pola-1 – DNA polymerase in Caenorhabditis elegans [C7IVS4]

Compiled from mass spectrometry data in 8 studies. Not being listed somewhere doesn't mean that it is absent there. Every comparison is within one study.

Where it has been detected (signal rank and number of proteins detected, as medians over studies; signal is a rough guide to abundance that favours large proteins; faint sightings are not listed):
embryo [no. 910 of 1900 (1 study)]
whole animal [no. 2700 of 5500 (2 studies, 2200 to 3300)]
young adult [no. 2700 of 5200 (2 studies, 2100 to 3300)]
whole organism [no. 2800 of 4500 (3 studies, 2100 to 3500)]

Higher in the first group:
cisplatin (300 ug/ml, 6 h) vs untreated, in sek-1 mutants — 1-day-old adult Caenorhabditis elegans sek-1 mutant worms — 1.5× (n=4)